# Transmembrane emp24 domain-containing protein 6 (Tmed6) in Mus musculus [Q9CQG0]

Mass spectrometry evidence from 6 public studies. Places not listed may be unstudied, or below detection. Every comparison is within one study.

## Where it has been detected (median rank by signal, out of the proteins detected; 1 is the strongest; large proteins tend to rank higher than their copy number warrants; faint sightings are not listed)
• pancreas | #260 of 7000 (3 studies, 250 to 410)
• pancreatic islets | #2400 of 5600 (2 studies, 1300 to 3500)
• stomach | #4700 of 7700 (1 study)